LPI 18:0

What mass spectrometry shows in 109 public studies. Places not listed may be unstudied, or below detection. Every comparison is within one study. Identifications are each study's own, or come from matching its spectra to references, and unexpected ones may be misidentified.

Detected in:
blood plasma (Homo sapiens)	18 studies
liver (Mus musculus)	8 studies
blood serum (Mus musculus)	7 studies
blood plasma (Mus musculus)	6 studies
blood serum (Homo sapiens)	5 studies
feces (Homo sapiens)	3 studies
heart (Mus musculus)	3 studies
brain (Mus musculus)	3 studies
lung (Mus musculus)	3 studies
cerebral cortex (Mus musculus)	3 studies
HEK293 cells (Homo sapiens)	2 studies
liver (Homo sapiens)	2 studies
iPSC-derived microglia (Homo sapiens)	2 studies
ear skin (Mus musculus)	2 studies
feces (Mus musculus)	2 studies
skeletal muscle (Mus musculus)	2 studies
cecal contents (Mus musculus)	2 studies
basal ganglia (Mus musculus)	2 studies
cerebellum (Mus musculus)	2 studies
hippocampus (Mus musculus)	2 studies
hypothalamus (Mus musculus)	2 studies
medulla (Mus musculus)	2 studies
midbrain (Mus musculus)	2 studies
olfactory bulb (Mus musculus)	2 studies
pons (Mus musculus)	2 studies
thalamus (Mus musculus)	2 studies
CD8+ T cells (Mus musculus)	2 studies
right ventricle (Rattus norvegicus)	2 studies
skeletal muscle (Bos taurus)	1 study
MDCK cells (Canis lupus familiaris)	1 study
1771 cells (Canis lupus familiaris)	1 study
17CM98 cells (Canis lupus familiaris)	1 study
Abram cells (Canis lupus familiaris)	1 study
Angus cells (Canis lupus familiaris)	1 study
Bliley cells (Canis lupus familiaris)	1 study
C2 cells (Canis lupus familiaris)	1 study
CML10C2 cells (Canis lupus familiaris)	1 study
CML6M cells (Canis lupus familiaris)	1 study
CMT12 cells (Canis lupus familiaris)	1 study
CMT27 cells (Canis lupus familiaris)	1 study
CTAC cells (Canis lupus familiaris)	1 study
Cindy-HSA cells (Canis lupus familiaris)	1 study
D17 cells (Canis lupus familiaris)	1 study
DH82 cells (Canis lupus familiaris)	1 study
Den-HSA cells (Canis lupus familiaris)	1 study
Gracie cells (Canis lupus familiaris)	1 study
HMPOS cells (Canis lupus familiaris)	1 study
Jones cells (Canis lupus familiaris)	1 study
Kinsey cells (Canis lupus familiaris)	1 study
Moresco cells (Canis lupus familiaris)	1 study
Nike cells (Canis lupus familiaris)	1 study
OS24 cells (Canis lupus familiaris)	1 study
OSA8 cells (Canis lupus familiaris)	1 study
PARKS cells (Canis lupus familiaris)	1 study
SB cells (Canis lupus familiaris)	1 study
STSA-1 cells (Canis lupus familiaris)	1 study
Tyler1 cells (Canis lupus familiaris)	1 study
Tyler2 cells (Canis lupus familiaris)	1 study
Yamane cells (Canis lupus familiaris)	1 study
skeletal muscle (Danio rerio)	1 study
whole body (Haemonchus contortus)	1 study
scalp (Homo sapiens)	1 study
tongue (Homo sapiens)	1 study
BE(1)N cells (Homo sapiens)	1 study
BE(2) cells (Homo sapiens)	1 study
CHLA-122 cells (Homo sapiens)	1 study
CHLA-136 cells (Homo sapiens)	1 study
CHLA-15 cells (Homo sapiens)	1 study
CHLA-20 cells (Homo sapiens)	1 study
COG-N-144 cells (Homo sapiens)	1 study
COG-N-145 cells (Homo sapiens)	1 study
bone (Homo sapiens)	1 study
brain organoids (Homo sapiens)	1 study
intestinal lumen (Homo sapiens)	1 study
stool (Homo sapiens)	1 study
fallopian tube epithelial cells (Homo sapiens)	1 study
ovarian cancer cells (Homo sapiens)	1 study
A375 cells (Homo sapiens)	1 study
A549 cells (Homo sapiens)	1 study
A549 cells (Homo sapiens with Rickettsia parkeri)	1 study
red blood cells (Homo sapiens)	1 study
aortic valve (Homo sapiens)	1 study
blood (Homo sapiens)	1 study
monocytes (Homo sapiens)	1 study
HAP1 cells (Homo sapiens)	1 study
Hep3B cells (Homo sapiens)	1 study
RCC4 cells (Homo sapiens)	1 study
HT-1080 cells (Homo sapiens)	1 study
brain (Mesocricetus auratus)	1 study
C2C12 cells (Mus musculus)	1 study
adrenal gland (Mus musculus)	1 study
brown adipose tissue (Mus musculus)	1 study
eye (Mus musculus)	1 study
kidney (Mus musculus)	1 study
small intestine (Mus musculus)	1 study
testis (Mus musculus)	1 study
white adipose tissue (Mus musculus)	1 study
hindbrain (Mus musculus)	1 study
cecal contents (Mus musculus with Clostridioides difficile)	1 study
epididymal adipose tissue (Mus musculus)	1 study
blood (Mus musculus)	1 study
blood plasma (Mus musculus with Plasmodium chabaudi)	1 study
entorhinal cortex (Mus musculus)	1 study
primary visual cortex (Mus musculus)	1 study
cortical neurons (Mus musculus)	1 study
cecum (Mus musculus with Escherichia coli)	1 study
cecum (Mus musculus)	1 study
spleen B cells (Mus musculus)	1 study
lung airways (Mus musculus)	1 study
cultured kidney cells (Mus musculus)	1 study
colon contents (Mus musculus)	1 study
lung (Mus musculus with Mycobacterium tuberculosis)	1 study
Neuro2A cells (Mus musculus)	1 study
colon mucosa (Mus musculus)	1 study
inguinal adipose tissue (Mus musculus)	1 study
perigonadal adipose tissue (Mus musculus)	1 study
KPC cells (Mus musculus)	1 study
proximal small intestine contents (Mus musculus)	1 study
mid small intestine contents (Mus musculus)	1 study
distal small intestine contents (Mus musculus)	1 study
colon (Mus musculus)	1 study
heart ventricle (Mus musculus)	1 study
liver tumor (Mus musculus)	1 study
gastrocnemius muscle (Mus musculus)	1 study
bone marrow-derived macrophages (Mus musculus)	1 study
cortex (Mus musculus)	1 study
fruit (Phoenix dactylifera)	1 study
blood serum (Rattus norvegicus)	1 study
blood plasma (Rattus norvegicus)	1 study
cultured cells (Trypanosoma brucei brucei)	1 study
feces (microbial community with Homo sapiens)	1 study

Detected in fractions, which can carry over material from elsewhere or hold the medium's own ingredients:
corpus luteum, lipid droplets (Bos taurus)	1 study
skeletal muscle, mitochondria (Homo sapiens)	1 study
heart, mitochondria (Mus musculus)	1 study
skeletal muscle, mitochondria (Mus musculus)	1 study
kidney cortex, mitochondria (Rattus norvegicus)	1 study

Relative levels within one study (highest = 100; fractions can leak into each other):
Mus musculus: olfactory bulb 100, hypothalamus 92, midbrain 91, cerebellum 87, down to basal ganglia 49

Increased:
vemurafenib-resistant vs parental [human A375 melanoma cells]: 1.8x (n=4)
ranolazine vs no ranolazine, in vemurafenib-resistant cells [human A375 melanoma cells]: 1.6x (n=4)
calcific vs mildly diseased section [tricuspid aortic valve tissue from female patients with fibro-calcific aortic valve disease]: 1.9x (n=6)
calcific vs mildly diseased section [tricuspid aortic valve tissue from male patients with fibro-calcific aortic valve disease]: 2.3x (n=8)
fibrotic vs mildly diseased section [bicuspid aortic valve tissue from female patients with fibro-calcific aortic valve disease]: 2.6x (n=4)
30 h after C. difficile challenge vs before challenge [cecal content of cefoperazone-treated adult C57BL/6 mice]: 3.7x (n=7)
amoxicillin vs vehicle [luminal contents of the cecum of C57BL/6 mice]: 2.9x (n=6)
Spade vs wild type at 10 weeks [ear skin of mice at 10 weeks of age]: 3.6x (n=3)
Fads2 knockout vs wild type [liver of 8-10 week old male C57BL/6J mice]: 1.6x (n=3)
12 weeks after Mycobacterium tuberculosis infection vs uninfected [lung of adult female BALB/c mice]: 1.7x (n=5)
4 weeks after Mycobacterium tuberculosis infection vs uninfected [lung of adult female BALB/c mice]: 2.1x (n=6)
Babesia divergens infection vs uninfected [human A+ erythrocyte cultures (pellets)]: 2.7x (n=4)

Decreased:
during COVID-19 vs before COVID-19 diagnosis [plasma of patients with COVID-19]: 1.5x (n=86)
ozone vs air exposure, both on normal drinking water [serum of adult male C57BL/6J mice]: 1.8x (n=8)
8% hypoxia for 2 days vs normoxia [serum of mice]: 1.9x (n=8)
skeletonised bone after 219-872 days outdoors vs fresh bone before placement [anterior midshaft tibial cortical bone of human female body donors]: 33x (n=4)
LPS plus IFNγ vs untreated [bone marrow-derived macrophages from mice]: 2.4x (n=4)
phosphoethanolamine (3 days) vs control medium [activated OT-I CD8+ T cells from mice expanded in culture]: 2.3x (n=5)
phosphoethanolamine (5 days) vs control medium [activated OT-I CD8+ T cells from mice expanded in culture]: 2.1x (n=5)
G6pd knockout vs G6pd control [activated splenic naive CD8+ T cells from male C57BL/6J mice, cultured with anti-CD3, anti-CD28 and IL-2 for 24 h]: 24x (n=3)
amoxicillin vs vehicle [luminal contents of the distal small intestine of C57BL/6 mice]: 2.1x (n=6)
week 4 vs week 1 after diagnosis [stool of people with primary Clostridioides difficile infection]: 3.5x (n=36)
aged (112 weeks) vs young (8 weeks) [liver of male C57BL/6J mice]: 1.6x (n=5)